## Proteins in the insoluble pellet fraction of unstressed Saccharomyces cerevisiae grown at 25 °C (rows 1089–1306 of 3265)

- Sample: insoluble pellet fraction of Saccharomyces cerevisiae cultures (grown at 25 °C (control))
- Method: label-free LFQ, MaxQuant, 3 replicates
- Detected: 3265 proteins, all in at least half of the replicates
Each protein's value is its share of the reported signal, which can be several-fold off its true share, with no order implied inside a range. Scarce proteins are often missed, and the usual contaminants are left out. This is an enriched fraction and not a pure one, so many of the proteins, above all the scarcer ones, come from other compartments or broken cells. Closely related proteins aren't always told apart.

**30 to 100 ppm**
ARS-binding factor 1 (ABF1); Homocitrate dehydratase, mitochondrial (ACO2); NADP-dependent alcohol dehydrogenase 6 (ADH6); Probable ATP-dependent permease (ADP1); Mitochondrial inner membrane m-AAA protease component YTA10 (AFG3); General amino acid permease AGP1 (AGP1); Dol-P-Man:Man(7)GlcNAc(2)-PP-Dol alpha-1,6-mannosyltransferase (ALG12); AP-1 complex subunit beta-1 (APL2); Actin-related protein 5 (ARP5); Autophagy-related protein 33 (ATG33); ATP synthase subunit delta, mitochondrial (ATP16); Protein BCP1 (BCP1); Protein BMH2 (BMH2); Kynurenine 3-monooxygenase (BNA4); E3 ubiquitin-protein ligase BRE1 (BRE1); Pre-mRNA-splicing helicase BRR2 (BRR2); U3 small nucleolar RNA-associated protein 16 (BUD21); Binder of USO1 and GRH1 protein 1 (BUG1); Protein BZZ1 (BZZ1).
DNA ligase 1 (CDC9); Cytoplasmic export protein 1 (CEX1); Chitin synthase 2 (CHS2); Peptidyl-prolyl cis-trans isomerase D (CPR5); Carboxypeptidase S (CPS1); Cu(2+) suppressing and bleomycin sensitive protein 1 (CUB1); Dipeptidyl aminopeptidase B (DAP2); ATP-dependent RNA helicase DBP7 (DBP7); Dicarboxylic amino acid permease (DIP5); Exosome complex exonuclease DIS3 (DIS3); Protein DOM34 (DOM34); Transcriptional regulatory protein DOT6 (DOT6); Urea amidolyase (DUR1,2); tRNA-dihydrouridine(47) synthase [NAD(P)(+)] (DUS3); tRNA-dihydrouridine(20a/20b) synthase [NAD(P)+] (DUS4); Protein EAP1 (EAP1); Enhancer of mRNA-decapping protein 3 (EDC3); Fatty acid elongase 1 (ELO1); Elongator complex protein 3 (ELP3).
Endoplasmic reticulum membrane protein complex subunit 10 (EMC10); Ribosomal RNA small subunit methyltransferase NEP1 (EMG1); Ribosome biogenesis protein ENP2 (ENP2); Delta(14)-sterol reductase ERG24 (ERG24); Lanosterol synthase ERG7 (ERG7); Protein ERP4 (ERP4); Silent chromatin protein ESC1 (ESC1); Enoyl-[acyl-carrier-protein] reductase, mitochondrial (ETR1); Low-affinity Fe(2+) transport protein (FET4); Putative Xaa-Pro aminopeptidase FRA1 (FRA1); Plasma membrane iron permease (FTR1); Nucleoside transporter FUN26 (FUN26); ATP-dependent helicase FUN30 (FUN30); Translation initiation factor eIF2B subunit alpha (GCN3); Glycine dehydrogenase (decarboxylating), mitochondrial (GCV2); NAD-specific glutamate dehydrogenase (GDH2); Golgi to ER traffic protein 1 (GET1); Protein GIR2 (GIR2); Golgi SNAP receptor complex member 1 (GOS1).
Glycerol-3-phosphate O-acyltransferase 2 (GPT2); Glutathione peroxidase-like peroxiredoxin 2 (GPX2); Glutaredoxin-2 (GRX2); Monothiol glutaredoxin-7 (GRX7); Glycogen [starch] synthase isoform 1 (GSY1); Protein GTS1 (GTS1); Glutathione S-transferase 1 (GTT1); Glutathione transferase 3 (GTT3); Heme-responsive zinc finger transcription factor HAP1 (HAP1); Elongation factor 1 alpha-like protein (HBS1); Hsp90 co-chaperone HCH1 (HCH1); HDA1 complex subunit 3 (HDA3); Histidine permease (HIP1); Mitogen-activated protein kinase HOG1 (HOG1); Inosine-5'-monophosphate dehydrogenase 2 (IMD2); ADIPOR-like receptor IZH2 (IZH2); Importin subunit beta-2 (KAP104); Serine/threonine-protein kinase KIN2 (KIN2); Killer toxin-resistance protein 5 (KRE5).
Mannosyltransferase KTR6 (KTR6); AP-1 accessory protein LAA1 (LAA1); Ceramide synthase LAC1 (LAC1); 2-isopropylmalate synthase (LEU4); 2-isopropylmalate synthase 2, mitochondrial (LEU9); Heat shock protein 70 homolog LHS1 (LHS1); Protein LSO2 (LSO2); Lysine-specific permease (LYP1); Protein MAK16 (MAK16); Protein MAM3 (MAM3); GPI ethanolamine phosphate transferase 1 (MCD4); ATP-dependent permease MDL2, mitochondrial (MDL2); mRNA export factor MEX67 (MEX67); Dynamin-like GTPase MGM1, mitochondrial (MGM1); MAP-homologous protein 1 (MHP1); MICOS subunit MIC26 (MIC26); Large ribosomal subunit protein bL27m (MRP7); Protein MSS51, mitochondrial (MSS51); Myosin-3 (MYO3).
NPC intracellular sterol transporter 1-related protein 1 (NCR1); Phospholipid-transporting ATPase NEO1 (NEO1); Nonsense-mediated mRNA decay protein 2 (NMD2); Ribosome biogenesis protein 15 (NOP15); Nucleolar protein 6 (NOP6); General negative regulator of transcription subunit 5 (NOT5); Ribosome biogenesis protein NSA2 (NSA2); Mitochondrial oxaloacetate transport protein (OAC1); Initiation-specific alpha-1,6-mannosyltransferase (OCH1); Oxysterol-binding protein homolog 6 (OSH6); Protein PAL1 (PAL1); PAN2-PAN3 deadenylation complex catalytic subunit PAN2 (PAN2); Protease B inhibitor 2 (PBI2); Uncharacterized oxidoreductase YNL181W (PBR1); MAP kinase kinase PBS2 (PBS2); Sister chromatid cohesion protein PDS5 (PDS5); Protein PET10 (PET10); Peroxisomal membrane protein PEX30 (PEX30); Profilin (PFY1).
Repressible alkaline phosphatase (PHO8); Nicotinamidase (PNC1); Cerevisin (PRB1); Proteasome subunit alpha type-4 (PRE6); Glutamate 5-kinase (PRO1); [Pyruvate dehydrogenase [acetyl-transferring]]-phosphatase 1, mitochondrial (PTC5); Peptidyl-tRNA hydrolase 2 (PTH2); Pumilio homology domain family member 4 (PUF4); tRNA pseudouridine synthase 1 (PUS1); Cytochrome b-c1 complex subunit 7, mitochondrial (QCR7); Glutamine-dependent NAD(+) synthetase (QNS1); DNA-binding protein RAP1 (RAP1); 5'-3' exoribonuclease 2 (RAT1); Serine/threonine-protein kinase RCK2 (RCK2); rRNA processing protein RCL1 (RCL1); Replication factor A protein 1 (RFA1); Replication factor C subunit 2 (RFC2); Single-stranded DNA-binding protein RIM1, mitochondrial (RIM1); Serine/threonine-protein kinase RIO1 (RIO1).
DNA-directed RNA polymerase I subunit RPA12 (RPA12); DNA-directed RNA polymerases I, II, and III subunit RPABC1 (RPB5); DNA-directed RNA polymerase III subunit RPC3 (RPC82); Histone deacetylase RPD3 (RPD3); Ribosome biogenesis protein RPF2 (RPF2); 26S proteasome regulatory subunit RPN10 (RPN10); 26S proteasome regulatory subunit RPN13 (RPN13); Ribosomal RNA-processing protein 1 (RRP1); Ribosomal RNA-processing protein 9 (RRP9); Chromatin structure-remodeling complex subunit RSC4 (RSC4); Chromatin structure-remodeling complex protein RSC58 (RSC58); Chromatin structure-remodeling complex protein RSC6 (RSC6); SIT4-associating protein SAP185 (SAP185); Something about silencing protein 10 (SAS10); Glycerol-3-phosphate O-acyltransferase 1 (SCT1); Protein SDS23 (SDS23); Exocyst complex component SEC10 (SEC10); Protein transport protein SEC22 (SEC22); Exocyst complex component SEC3 (SEC3).
Translocation protein SEC62 (SEC62); Phosphatidylinositol 4,5-bisphosphate-binding protein SLM1 (SLM1); Structural maintenance of chromosomes protein 1 (SMC1); Structural maintenance of chromosomes protein 3 (SMC3); Structural maintenance of chromosomes protein 4 (SMC4); Cell wall assembly regulator SMI1 (SMI1); Ubiquitin-like protein SMT3 (SMT3); Carbon catabolite-derepressing protein kinase (SNF1); Protein SOF1 (SOF1); Protein SOK2 (SOK2); 6-phosphogluconolactonase 3 (SOL3); Signal peptidase complex subunit 2 (SPC2); Signal peptidase complex subunit 3 (SPC3); Guanine nucleotide exchange factor SRM1 (SRM1); Signal recognition particle receptor subunit beta (SRP102); Suppressor protein SRP40 (SRP40); Ribosome biogenesis protein SSF1 (SSF1); Protein SST2 (SST2); Guanine nucleotide-binding protein subunit beta (STE4).
Nuclear cap-binding protein complex subunit 1 (STO1); Transcription initiation factor IIB (SUA7); RNA polymerase II transcriptional coactivator SUB1 (SUB1); Suppressor of mar1-1 protein (SUM1); Sphingolipid C4-hydroxylase SUR2 (SUR2); Oxysterol-binding protein homolog 1 (SWH1); SMY2 homolog 2 (SYH1); tRNA threonylcarbamoyladenosine dehydratase 1 (TCD1); Probable ATP-dependent kinase TDA10 (TDA10); THO complex subunit 2 (THO2); Mitochondrial import inner membrane translocase subunit TIM54 (TIM54); Translation machinery-associated protein 46 (TMA46); Translation machinery-associated protein 64 (TMA64); Translation machinery-associated protein 7 (TMA7); Topoisomerase 1-associated factor 2 (TOF2); Serine/threonine-protein kinase TOR1 (TOR1); Serine/threonine-protein kinase TOR2 (TOR2); Polyamine transporter 1 (TPO1); tRNA (guanine-N(7)-)-methyltransferase (TRM8).
Multifunctional tryptophan biosynthesis protein (TRP3); Trafficking protein particle complex II-specific subunit 130 (TRS130); Ribosome biogenesis protein TSR1 (TSR1); Twinfilin-1 (TWF1); Ubiquitin-conjugating enzyme E2 6 (UBC6); E4 ubiquitin-protein ligase UFD2 (UFD2); Dihydroorotase (URA4); U1 SNP1-associating protein 1 (USA1); U3 small nucleolar RNA-associated protein 14 (UTP14); U3 small nucleolar RNA-associated protein 5 (UTP5); U3 small nucleolar RNA-associated protein 6 (UTP6); U3 small nucleolar RNA-associated protein 9 (UTP9); Vacuolar calcium ion transporter (VCX1); Transcription factor VHR2 (VHR2); Casein kinase I homolog 3 (YCK3); NADPH-dependent alpha-keto amide reductase (YDL124W); MYG1 protein YER156C (YER156C); Endoplasmic reticulum transmembrane protein 1 (YET1); Uncharacterized protein YGL082W (YGL082W).
Protein YGP1 (YGP1); Uncharacterized protein YKL063C (YKL063C); Probable intramembrane protease YKL100C (YKL100C); Mitochondrial glycine transporter YMC1 (YMC1); Mitochondrial escape protein 2 (YME2); Uncharacterized vacuolar membrane protein YNL115C (YNL115C); Protein PBDC1 homolog (YPL225W); GTP-binding protein YPT6 (YPT6); Glucose-6-phosphate 1-dehydrogenase (ZWF1).